== s100b Protein S100-B in Danio rerio ==

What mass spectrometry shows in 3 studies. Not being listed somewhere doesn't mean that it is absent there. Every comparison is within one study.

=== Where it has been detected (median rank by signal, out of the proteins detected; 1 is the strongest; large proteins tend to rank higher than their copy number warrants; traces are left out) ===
- tectum and habenula	rank 12 of 720 (1 study)
- medulla oblongata	rank 26 of 580 (1 study)
- telencephalon	rank 61 of 700 (1 study)
- larval trunk	rank 2200 of 5700 (1 study)

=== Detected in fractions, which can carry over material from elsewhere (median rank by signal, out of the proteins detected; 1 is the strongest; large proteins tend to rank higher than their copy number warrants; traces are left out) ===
- brain, myelin	rank 52 of 480 (1 study)